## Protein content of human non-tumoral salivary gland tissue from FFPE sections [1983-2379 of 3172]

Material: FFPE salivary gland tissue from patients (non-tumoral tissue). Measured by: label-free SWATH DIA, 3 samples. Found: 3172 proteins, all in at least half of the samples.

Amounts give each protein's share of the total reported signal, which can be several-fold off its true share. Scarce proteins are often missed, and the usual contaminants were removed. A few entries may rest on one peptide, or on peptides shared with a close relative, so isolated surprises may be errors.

PNPT1 (Polyribonucleotide nucleotidyltransferase 1, mitochondrial): 17 ppm; MAGT1 (Dolichyl-diphosphooligosaccharide--protein glycosyltransferase subunit MAGT1): 17 ppm; LGALS9 (Galectin-9): 17 ppm; POLDIP2 (Polymerase delta-interacting protein 2): 17 ppm; RAP1A (Ras-related protein Rap-1A): 17 ppm; RRM2B (Ribonucleoside-diphosphate reductase subunit M2 B): 17 ppm; TMEM119 (Transmembrane protein 119): 17 ppm; HSPA2 (Heat shock-related 70 kDa protein 2): 17 ppm; TIMM13 (Mitochondrial import inner membrane translocase subunit Tim13): 17 ppm; LAMC1 (Laminin subunit gamma-1): 16 ppm; VPS29 (Vacuolar protein sorting-associated protein 29): 16 ppm; XPO7 (Exportin-7): 16 ppm; ATPAF2 (ATP synthase mitochondrial F1 complex assembly factor 2): 16 ppm; IGLV1-47 (Immunoglobulin lambda variable 1-47): 16 ppm; EFHD1 (EF-hand domain-containing protein D1): 16 ppm; CDC23 (Cell division cycle protein 23 homolog): 16 ppm; NAXD (ATP-dependent (S)-NAD(P)H-hydrate dehydratase): 16 ppm; IGHV1-69 (Immunoglobulin heavy variable 1-69): 16 ppm; UBXN4 (UBX domain-containing protein 4): 16 ppm; PRXL2A (Peroxiredoxin-like 2A): 16 ppm.
IDI1 (Isopentenyl-diphosphate Delta-isomerase 1): 16 ppm; DDX46 (Probable ATP-dependent RNA helicase DDX46): 16 ppm; RNF20 (E3 ubiquitin-protein ligase BRE1A): 16 ppm; EXOSC6 (Exosome complex component MTR3): 16 ppm; CRYBG1 (Beta/gamma crystallin domain-containing protein 1): 16 ppm; BCL2L13 (Bcl-2-like protein 13): 16 ppm; LAMTOR1 (Ragulator complex protein LAMTOR1): 16 ppm; TNIK (TRAF2 and NCK-interacting protein kinase): 16 ppm; TIMP1 (Metalloproteinase inhibitor 1): 16 ppm; TMEM132A (Transmembrane protein 132A): 16 ppm; TJP3 (Tight junction protein ZO-3): 16 ppm; TRADD (Tumor necrosis factor receptor type 1-associated DEATH domain protein): 16 ppm; HMOX2 (Heme oxygenase 2): 16 ppm; SHMT1 (Serine hydroxymethyltransferase, cytosolic): 16 ppm; RAD50 (DNA repair protein RAD50): 16 ppm; SWAP70 (Switch-associated protein 70): 16 ppm; LRRC40 (Leucine-rich repeat-containing protein 40): 16 ppm; TTC38 (Tetratricopeptide repeat protein 38): 16 ppm; UROD (Uroporphyrinogen decarboxylase): 16 ppm; ARHGAP17 (Rho GTPase-activating protein 17): 16 ppm.
NCSTN (Nicastrin): 16 ppm; ITGB4 (Integrin beta-4): 16 ppm; PDHX (Pyruvate dehydrogenase protein X component, mitochondrial): 16 ppm; EIF4EBP1 (Eukaryotic translation initiation factor 4E-binding protein 1): 16 ppm; GLYATL2 (Glycine N-acyltransferase-like protein 2): 16 ppm; DPM3 (Dolichol-phosphate mannosyltransferase subunit 3): 16 ppm; S100A16 (Protein S100-A16): 16 ppm; LSS (Lanosterol synthase): 16 ppm; OTUD6B (Deubiquitinase OTUD6B): 16 ppm; ACAD9 (Complex I assembly factor ACAD9, mitochondrial): 16 ppm; RBM47 (RNA-binding protein 47): 16 ppm; RMDN3 (Regulator of microtubule dynamics protein 3): 16 ppm; IRF2BP2 (Interferon regulatory factor 2-binding protein 2): 16 ppm; CHD4 (Chromodomain-helicase-DNA-binding protein 4): 16 ppm; SEC24A (Protein transport protein Sec24A): 16 ppm; CTBP1 (C-terminal-binding protein 1): 16 ppm; GOLPH3 (Golgi phosphoprotein 3): 16 ppm; SGTA (Small glutamine-rich tetratricopeptide repeat-containing protein alpha): 16 ppm; NDUFS6 (NADH dehydrogenase [ubiquinone] iron-sulfur protein 6, mitochondrial): 16 ppm; ALDOC (Fructose-bisphosphate aldolase C): 16 ppm.
SPTLC2 (Serine palmitoyltransferase 2): 16 ppm; SORT1 (Sortilin): 16 ppm; TPP2 (Tripeptidyl-peptidase 2): 16 ppm; VWA8 (von Willebrand factor A domain-containing protein 8): 16 ppm; PDXP (Chronophin): 16 ppm; PDPR (Pyruvate dehydrogenase phosphatase regulatory subunit, mitochondrial): 16 ppm; PARP9 (Protein mono-ADP-ribosyltransferase PARP9): 16 ppm; HTATSF1 (17S U2 SnRNP complex component HTATSF1): 16 ppm; NPC1 (NPC intracellular cholesterol transporter 1): 16 ppm; CASP1 (Caspase-1): 16 ppm; SEC16A (Protein transport protein Sec16A): 15 ppm; AP1M1 (AP-1 complex subunit mu-1): 15 ppm; ENPP1 (Ectonucleotide pyrophosphatase/phosphodiesterase family member 1): 15 ppm; DTX3L (E3 ubiquitin-protein ligase DTX3L): 15 ppm; VPS45 (Vacuolar protein sorting-associated protein 45): 15 ppm; TFRC (Transferrin receptor protein 1): 15 ppm; TSFM (Elongation factor Ts, mitochondrial): 15 ppm; MTAP (S-methyl-5'-thioadenosine phosphorylase): 15 ppm; MRPS30 (Large ribosomal subunit protein mL65): 15 ppm; TOP2B (DNA topoisomerase 2-beta): 15 ppm.
EFL1 (Elongation factor-like GTPase 1): 15 ppm; COG5 (Conserved oligomeric Golgi complex subunit 5): 15 ppm; DAB2 (Disabled homolog 2): 15 ppm; LAGE3 (EKC/KEOPS complex subunit LAGE3): 15 ppm; EPN1 (Epsin-1): 15 ppm; SNX5 (Sorting nexin-5): 15 ppm; MSH6 (DNA mismatch repair protein Msh6): 15 ppm; CUTC (Copper homeostasis protein cutC homolog): 15 ppm; ITGA3 (Integrin alpha-3): 15 ppm; LBP (Lipopolysaccharide-binding protein): 15 ppm; ARPC1B (Actin-related protein 2/3 complex subunit 1B): 15 ppm; ABRAXAS2 (BRISC complex subunit Abraxas 2): 15 ppm; IGFALS (Insulin-like growth factor-binding protein complex acid labile subunit): 15 ppm; NUP155 (Nuclear pore complex protein Nup155): 15 ppm; CZIB (CXXC motif containing zinc binding protein): 15 ppm; IGLV8-61 (Immunoglobulin lambda variable 8-61): 15 ppm; NUDT1 (Oxidized purine nucleoside triphosphate hydrolase): 15 ppm; CRKL (Crk-like protein): 15 ppm; VWA1 (von Willebrand factor A domain-containing protein 1): 15 ppm; MMP14 (Matrix metalloproteinase-14): 15 ppm.
MGAT1 (Alpha-1,3-mannosyl-glycoprotein 2-beta-N-acetylglucosaminyltransferase): 15 ppm; NT5DC1 (5'-nucleotidase domain-containing protein 1): 15 ppm; ECPAS (Proteasome adapter and scaffold protein ECM29): 15 ppm; LNPEP (Leucyl-cystinyl aminopeptidase): 15 ppm; NPEPL1 (Probable aminopeptidase NPEPL1): 15 ppm; SPINT2 (Kunitz-type protease inhibitor 2): 15 ppm; SULT1A4 (Sulfotransferase 1A4): 15 ppm; DIP2B (Disco-interacting protein 2 homolog B): 15 ppm; H2BC1 (Histone H2B type 1-A): 15 ppm; PLPP2 (Phospholipid phosphatase 2): 15 ppm; PNPO (Pyridoxine-5'-phosphate oxidase): 15 ppm; MAGEA4 (Melanoma-associated antigen 4): 15 ppm; APOL2 (Apolipoprotein L2): 15 ppm; PITPNB (Phosphatidylinositol transfer protein beta isoform): 15 ppm; GTF3C4 (General transcription factor 3C polypeptide 4): 15 ppm; EIF5 (Eukaryotic translation initiation factor 5): 15 ppm; UPF2 (Regulator of nonsense transcripts 2): 15 ppm; RABEP1 (Rab GTPase-binding effector protein 1): 15 ppm; AGFG1 (Arf-GAP domain and FG repeat-containing protein 1): 15 ppm; MGLL (Monoglyceride lipase): 14 ppm.
RNASEH2C (Ribonuclease H2 subunit C): 14 ppm; PPP1R12A (Protein phosphatase 1 regulatory subunit 12A): 14 ppm; PPT1 (Palmitoyl-protein thioesterase 1): 14 ppm; EP300 (Histone acetyltransferase p300): 14 ppm; PCNA (Proliferating cell nuclear antigen): 14 ppm; SF3A2 (Splicing factor 3A subunit 2): 14 ppm; NUP35 (Nucleoporin NUP35): 14 ppm; COL12A1 (Collagen alpha-1(XII) chain): 14 ppm; ATP6V1D (V-type proton ATPase subunit D): 14 ppm; RBM4 (RNA-binding protein 4): 14 ppm; MTREX (Exosome RNA helicase MTR4): 14 ppm; PGLYRP2 (N-acetylmuramoyl-L-alanine amidase): 14 ppm; DOP1B (Protein DOP1B): 14 ppm; RPA2 (Replication protein A 32 kDa subunit): 14 ppm; NAA15 (N-alpha-acetyltransferase 15, NatA auxiliary subunit): 14 ppm; ARIH1 (E3 ubiquitin-protein ligase ARIH1): 14 ppm; FADS2 (Acyl-CoA 6-desaturase): 14 ppm; CTSA (Lysosomal protective protein): 14 ppm; TIMM8A (Mitochondrial import inner membrane translocase subunit Tim8 A): 14 ppm; UBAC1 (Ubiquitin-associated domain-containing protein 1): 14 ppm.
OXCT1 (Succinyl-CoA:3-ketoacid coenzyme A transferase 1, mitochondrial): 14 ppm; MAPK14 (Mitogen-activated protein kinase 14): 14 ppm; MRPL24 (Large ribosomal subunit protein uL24m): 14 ppm; ADD1 (Alpha-adducin): 14 ppm; ADA (Adenosine deaminase): 14 ppm; P0DOX6 (Immunoglobulin mu heavy chain): 14 ppm; PTPN23 (Tyrosine-protein phosphatase non-receptor type 23): 14 ppm; SQSTM1 (Sequestosome-1): 14 ppm; CC2D1A (Coiled-coil and C2 domain-containing protein 1A): 14 ppm; SH3BP1 (SH3 domain-binding protein 1): 14 ppm; TAPBP (Tapasin): 14 ppm; FUT3 (3-galactosyl-N-acetylglucosaminide 4-alpha-L-fucosyltransferase FUT3): 14 ppm; TARS2 (Threonine--tRNA ligase, mitochondrial): 14 ppm; ENDOD1 (Endonuclease domain-containing 1 protein): 14 ppm; MIX23 (Protein MIX23): 14 ppm; PTGES3 (Prostaglandin E synthase 3): 14 ppm; MRPL37 (Large ribosomal subunit protein mL37): 14 ppm; ALDH16A1 (Aldehyde dehydrogenase family 16 member A1): 14 ppm; STT3B (Dolichyl-diphosphooligosaccharide--protein glycosyltransferase subunit STT3B): 14 ppm; YAP1 (Transcriptional coactivator YAP1): 14 ppm.
EIF4E (Eukaryotic translation initiation factor 4E): 14 ppm; TRIM29 (Tripartite motif-containing protein 29): 14 ppm; FBXO2 (F-box only protein 2): 14 ppm; MFGE8 (Lactadherin): 14 ppm; PTK7 (Inactive tyrosine-protein kinase 7): 14 ppm; TRIP12 (E3 ubiquitin-protein ligase TRIP12): 14 ppm; CUL7 (Cullin-7): 14 ppm; CYBC1 (Cytochrome b-245 chaperone 1): 14 ppm; PIGU (GPI-anchor transamidase component PIGU): 14 ppm; TP53BP1 (TP53-binding protein 1): 14 ppm; POLR1D (DNA-directed RNA polymerases I and III subunit RPAC2): 13 ppm; MRPL19 (Large ribosomal subunit protein bL19m): 13 ppm; PLBD2 (Putative phospholipase B-like 2): 13 ppm; MCTS1 (Malignant T-cell-amplified sequence 1): 13 ppm; PIP4K2C (Phosphatidylinositol 5-phosphate 4-kinase type-2 gamma): 13 ppm; ZPR1 (Zinc finger protein ZPR1): 13 ppm; ALDH4A1 (Delta-1-pyrroline-5-carboxylate dehydrogenase, mitochondrial): 13 ppm; SH3GLB2 (Endophilin-B2): 13 ppm; GNPDA1 (Glucosamine-6-phosphate deaminase 1): 13 ppm; CCDC9 (Coiled-coil domain-containing protein 9): 13 ppm.
KTN1 (Kinectin): 13 ppm; PKP4 (Plakophilin-4): 13 ppm; H1-1 (Histone H1.1): 13 ppm; MTFR1L (Mitochondrial fission regulator 1-like): 13 ppm; SUN1 (SUN domain-containing protein 1): 13 ppm; IFI16 (Gamma-interferon-inducible protein 16): 13 ppm; HSPA12B (Heat shock 70 kDa protein 12B): 13 ppm; SNTB2 (Beta-2-syntrophin): 13 ppm; MAN2A1 (Alpha-mannosidase 2): 13 ppm; CRNKL1 (Crooked neck-like protein 1): 13 ppm; EWSR1 (RNA-binding protein EWS): 13 ppm; FN3K (Fructosamine-3-kinase): 13 ppm; TBC1D17 (TBC1 domain family member 17): 13 ppm; GALK2 (N-acetylgalactosamine kinase): 13 ppm; PITRM1 (Presequence protease, mitochondrial): 13 ppm; PDCL3 (Phosducin-like protein 3): 13 ppm; SERPINE1 (Plasminogen activator inhibitor 1): 13 ppm; CD2AP (CD2-associated protein): 13 ppm; PIGS (GPI-anchor transamidase component PIGS): 13 ppm; SELENOH (Selenoprotein H): 13 ppm.
MANBA (Beta-mannosidase): 13 ppm; TMEM33 (Transmembrane protein 33): 13 ppm; EGFR (Epidermal growth factor receptor): 13 ppm; STING1 (Stimulator of interferon genes protein): 13 ppm; DUSP23 (Dual specificity protein phosphatase 23): 13 ppm; ACOX1 (Peroxisomal acyl-coenzyme A oxidase 1): 13 ppm; DIAPH1 (Protein diaphanous homolog 1): 13 ppm; CDKN2AIP (CDKN2A-interacting protein): 13 ppm; GATM (Glycine amidinotransferase, mitochondrial): 13 ppm; SELENOS (Selenoprotein S): 13 ppm; ASCC3 (Activating signal cointegrator 1 complex subunit 3): 13 ppm; PLXDC2 (Plexin domain-containing protein 2): 13 ppm; ACSL3 (Fatty acid CoA ligase Acsl3): 13 ppm; NAA10 (N-alpha-acetyltransferase 10): 13 ppm; MFN2 (Mitofusin-2): 13 ppm; CYGB (Cytoglobin): 13 ppm; AKAP8 (A-kinase anchor protein 8): 13 ppm; ZFP91 (E3 ubiquitin-protein ligase ZFP91): 13 ppm; PNN (Pinin): 13 ppm; HMGN4 (High mobility group nucleosome-binding domain-containing protein 4): 13 ppm.
GOLGA2 (Golgin subfamily A member 2): 13 ppm; RAB5B (Ras-related protein Rab-5B): 13 ppm; MARK2 (Serine/threonine-protein kinase MARK2): 13 ppm; FBL (rRNA 2'-O-methyltransferase fibrillarin): 13 ppm; PLOD3 (Multifunctional procollagen lysine hydroxylase and glycosyltransferase LH3): 13 ppm; PALM (Paralemmin-1): 13 ppm; UFD1 (Ubiquitin recognition factor in ER-associated degradation protein 1): 13 ppm; SLC38A10 (Solute carrier family 38 member 10): 13 ppm; CRABP1 (Cellular retinoic acid-binding protein 1): 13 ppm; NUDT19 (Acyl-coenzyme A diphosphatase NUDT19): 13 ppm; PNPLA6 (Patatin-like phospholipase domain-containing protein 6): 13 ppm; PGM2L1 (Glucose 1,6-bisphosphate synthase): 13 ppm; CYBRD1 (Plasma membrane ascorbate-dependent reductase CYBRD1): 13 ppm; HNRNPUL1 (Heterogeneous nuclear ribonucleoprotein U-like protein 1): 13 ppm; DDX39A (ATP-dependent RNA helicase DDX39A): 13 ppm; PSMD6 (26S proteasome non-ATPase regulatory subunit 6): 13 ppm; HMGCL (Hydroxymethylglutaryl-CoA lyase, mitochondrial): 13 ppm; SNRPB2 (U2 small nuclear ribonucleoprotein B''): 13 ppm; FLOT1 (Flotillin-1): 13 ppm; GPT (Alanine aminotransferase 1): 13 ppm.
HNRNPAB (Heterogeneous nuclear ribonucleoprotein A/B): 13 ppm; SHPK (Sedoheptulokinase): 13 ppm; MRPS31 (Small ribosomal subunit protein mS31): 12 ppm; CD276 (CD276 antigen): 12 ppm; FLAD1 (FAD synthase): 12 ppm; NR2C2AP (Nuclear receptor 2C2-associated protein): 12 ppm; ARPC5L (Actin-related protein 2/3 complex subunit 5-like protein): 12 ppm; ABHD12 (Lysophosphatidylserine lipase ABHD12): 12 ppm; PHYKPL (5-phosphohydroxy-L-lysine phospho-lyase): 12 ppm; KIF13B (Kinesin-like protein KIF13B): 12 ppm; RMDN1 (Regulator of microtubule dynamics protein 1): 12 ppm; CLPTM1 (Putative lipid scramblase CLPTM1): 12 ppm; NUP210 (Nuclear pore membrane glycoprotein 210): 12 ppm; ISYNA1 (Inositol-3-phosphate synthase 1): 12 ppm; HACD2 (Very-long-chain (3R)-3-hydroxyacyl-CoA dehydratase 2): 12 ppm; NUBP1 (Cytosolic Fe-S cluster assembly factor NUBP1): 12 ppm; HLA-DQB1 (HLA class II histocompatibility antigen, DQ beta 1 chain): 12 ppm; THUMPD1 (THUMP domain-containing protein 1): 12 ppm; RAB35 (Ras-related protein Rab-35): 12 ppm; LEO1 (RNA polymerase-associated protein LEO1): 12 ppm.
DNAJA2 (DnaJ homolog subfamily A member 2): 12 ppm; SNX9 (Sorting nexin-9): 12 ppm; SLC33A1 (Acetyl-coenzyme A transporter 1): 12 ppm; PTPN12 (Tyrosine-protein phosphatase non-receptor type 12): 12 ppm; CSPG4 (Chondroitin sulfate proteoglycan 4): 12 ppm; POR (NADPH--cytochrome P450 reductase): 12 ppm; NIF3L1 (NIF3-like protein 1): 12 ppm; RPL35 (Large ribosomal subunit protein uL29): 12 ppm; RAB12 (Ras-related protein Rab-12): 12 ppm; SERPINE2 (Glia-derived nexin): 12 ppm; SMARCD2 (SWI/SNF-related matrix-associated actin-dependent regulator of chromatin subfamily D member 2): 12 ppm; CLNS1A (Methylosome subunit pICln): 12 ppm; DOCK2 (Dedicator of cytokinesis protein 2): 12 ppm; UBE2O ((E3-independent) E2 ubiquitin-conjugating enzyme): 12 ppm; CYBB (NADPH oxidase 2): 12 ppm; LPCAT3 (Lysophospholipid acyltransferase 5): 12 ppm; RRP1B (Ribosomal RNA processing protein 1 homolog B): 12 ppm; SKIC2 (Superkiller complex protein 2): 12 ppm; BNIP1 (Vesicle transport protein SEC20): 12 ppm; GHITM (Growth hormone-inducible transmembrane protein): 12 ppm.
MAPRE2 (Microtubule-associated protein RP/EB family member 2): 12 ppm; MPC2 (Mitochondrial pyruvate carrier 2): 12 ppm; DKC1 (H/ACA ribonucleoprotein complex subunit DKC1): 12 ppm; ITIH3 (Inter-alpha-trypsin inhibitor heavy chain H3): 12 ppm; GPR89B (Golgi pH regulator B): 12 ppm; P3H1 (Prolyl 3-hydroxylase 1): 12 ppm; DHCR24 (Delta(24)-sterol reductase): 12 ppm; HDHD5 (Haloacid dehalogenase-like hydrolase domain-containing 5): 12 ppm; MAP1B (Microtubule-associated protein 1B): 12 ppm; PDS5A (Sister chromatid cohesion protein PDS5 homolog A): 12 ppm; PTDSS1 (Phosphatidylserine synthase 1): 12 ppm; ITGB2 (Integrin beta-2): 12 ppm; PRKAR2B (cAMP-dependent protein kinase type II-beta regulatory subunit): 12 ppm; C8B (Complement component C8 beta chain): 12 ppm; GADD45GIP1 (Large ribosomal subunit protein mL64): 12 ppm; OSTF1 (Osteoclast-stimulating factor 1): 12 ppm; AIMP2 (Aminoacyl tRNA synthase complex-interacting multifunctional protein 2): 12 ppm; IPO5 (Importin-5): 12 ppm; KDM2A (Lysine-specific demethylase 2A): 12 ppm; MRPL40 (Large ribosomal subunit protein mL40): 12 ppm.
MTOR (Serine/threonine-protein kinase mTOR): 12 ppm; HMGB3 (High mobility group protein B3): 12 ppm; MESD (LRP chaperone MESD): 12 ppm; DAP3 (Small ribosomal subunit protein mS29): 12 ppm; TXNDC9 (Thioredoxin domain-containing protein 9): 12 ppm; PFAS (Phosphoribosylformylglycinamidine synthase): 12 ppm; DIPK2A (Divergent protein kinase domain 2A): 12 ppm; NEU1 (Sialidase-1): 12 ppm; ARMCX3 (Armadillo repeat-containing X-linked protein 3): 12 ppm; SRA1 (Steroid receptor RNA activator 1): 12 ppm; SLC25A10 (Mitochondrial dicarboxylate carrier): 11 ppm; GMFB (Glia maturation factor beta): 11 ppm; CASQ1 (Calsequestrin-1): 11 ppm; POLDIP3 (Polymerase delta-interacting protein 3): 11 ppm; ITGA2 (Integrin alpha-2): 11 ppm; RBM25 (RNA-binding protein 25): 11 ppm; ARHGAP25 (Rho GTPase-activating protein 25): 11 ppm; MRPS22 (Small ribosomal subunit protein mS22): 11 ppm; THOC6 (THO complex subunit 6): 11 ppm; TRNT1 (CCA tRNA nucleotidyltransferase 1, mitochondrial): 11 ppm.
MARS2 (Methionine--tRNA ligase, mitochondrial): 11 ppm; SUSD2 (Sushi domain-containing protein 2): 11 ppm; APOM (Apolipoprotein M): 11 ppm; GNAQ (Guanine nucleotide-binding protein G(q) subunit alpha): 11 ppm; TMBIM6 (Bax inhibitor 1): 11 ppm; MIA2 (Melanoma inhibitory activity protein 2): 11 ppm; GRIPAP1 (GRIP1-associated protein 1): 11 ppm; GIPC1 (PDZ domain-containing protein GIPC1): 11 ppm; FAM98C (Protein FAM98C): 11 ppm; FABP5 (Fatty acid-binding protein 5): 11 ppm; XPOT (Exportin-T): 11 ppm; PADI3 (Protein-arginine deiminase type-3): 11 ppm; RRAGC (Ras-related GTP-binding protein C): 11 ppm; RCC1 (Regulator of chromosome condensation): 11 ppm; KIAA1217 (Sickle tail protein homolog): 11 ppm; HAGH (Hydroxyacylglutathione hydrolase, mitochondrial): 11 ppm; RCN2 (Reticulocalbin-2): 11 ppm; COA3 (Cytochrome c oxidase assembly factor 3 homolog, mitochondrial): 11 ppm; WIPF1 (WAS/WASL-interacting protein family member 1): 11 ppm; PUF60 (Poly(U)-binding-splicing factor PUF60): 11 ppm.
PRODH (Proline dehydrogenase 1, mitochondrial): 11 ppm; PCNP (PEST proteolytic signal-containing nuclear protein): 11 ppm; SMARCE1 (SWI/SNF-related matrix-associated actin-dependent regulator of chromatin subfamily E member 1): 11 ppm; LLGL2 (LLGL scribble cell polarity complex component 2): 11 ppm; RAB5A (Ras-related protein Rab-5A): 11 ppm; MICAL1 ([F-actin]-monooxygenase MICAL1): 11 ppm; ABCF2 (ATP-binding cassette sub-family F member 2): 11 ppm; RAB32 (Ras-related protein Rab-32): 11 ppm; TRIM3 (Tripartite motif-containing protein 3): 11 ppm; ZRANB2 (Zinc finger Ran-binding domain-containing protein 2): 11 ppm; AEBP1 (Adipocyte enhancer-binding protein 1): 11 ppm; SACM1L (Phosphatidylinositol-3-phosphatase SAC1): 11 ppm; MRPS17 (Small ribosomal subunit protein uS17m): 11 ppm; ALOX5AP (Arachidonate 5-lipoxygenase-activating protein): 11 ppm; COL10A1 (Collagen alpha-1(X) chain): 11 ppm; WASH2P (WAS protein family homolog 2): 11 ppm; ZNF207 (BUB3-interacting and GLEBS motif-containing protein ZNF207): 11 ppm; SEL1L (Protein sel-1 homolog 1): 11 ppm; ABCB6 (ATP-binding cassette sub-family B member 6): 11 ppm; RSF1 (Remodeling and spacing factor 1): 11 ppm.
UBA2 (SUMO-activating enzyme subunit 2): 11 ppm; VAMP7 (Vesicle-associated membrane protein 7): 11 ppm; SLC44A1 (Choline transporter-like protein 1): 11 ppm; NCBP1 (Nuclear cap-binding protein subunit 1): 11 ppm; HTRA1 (Serine protease HTRA1): 11 ppm; AKAP9 (A-kinase anchor protein 9): 11 ppm; ASNS (Asparagine synthetase [glutamine-hydrolyzing]): 11 ppm; LUC7L3 (Luc7-like protein 3): 11 ppm; USP7 (Ubiquitin carboxyl-terminal hydrolase 7): 11 ppm; ACACA (Acetyl-CoA carboxylase 1): 11 ppm; KIF21A (Kinesin-like protein KIF21A): 11 ppm; TBL1XR1 (F-box-like/WD repeat-containing protein TBL1XR1): 11 ppm; BIN1 (Myc box-dependent-interacting protein 1): 11 ppm; RBM12 (RNA-binding protein 12): 11 ppm; EIF1 (Eukaryotic translation initiation factor 1): 11 ppm; CUL1 (Cullin-1): 11 ppm; YTHDF2 (YTH domain-containing family protein 2): 11 ppm; ILF3 (Interleukin enhancer-binding factor 3): 11 ppm; NCOA5 (Nuclear receptor coactivator 5): 11 ppm; CCDC51 (Mitochondrial potassium channel): 11 ppm.
DHRS1 (Dehydrogenase/reductase SDR family member 1): 11 ppm; H6PD (GDH/6PGL endoplasmic bifunctional protein): 11 ppm; ATXN10 (Ataxin-10): 11 ppm; F9 (Coagulation factor IX): 11 ppm; MTX2 (Metaxin-2): 11 ppm; CDC5L (Cell division cycle 5-like protein): 11 ppm; MRPL41 (Large ribosomal subunit protein mL41): 10 ppm; NUCKS1 (Nuclear ubiquitous casein and cyclin-dependent kinase substrate 1): 10 ppm; VPS36 (Vacuolar protein-sorting-associated protein 36): 10 ppm; CPSF3 (Cleavage and polyadenylation specificity factor subunit 3): 10 ppm; VDAC3 (Non-selective voltage-gated ion channel VDAC3): 10 ppm; PUDP (Pseudouridine-5'-phosphatase): 10 ppm; SLK (STE20-like serine/threonine-protein kinase): 10 ppm; OAS2 (2'-5'-oligoadenylate synthase 2): 10 ppm; SMU1 (WD40 repeat-containing protein SMU1): 10 ppm; NUP93 (Nuclear pore complex protein Nup93): 10 ppm; MCM4 (DNA replication licensing factor MCM4): 10 ppm.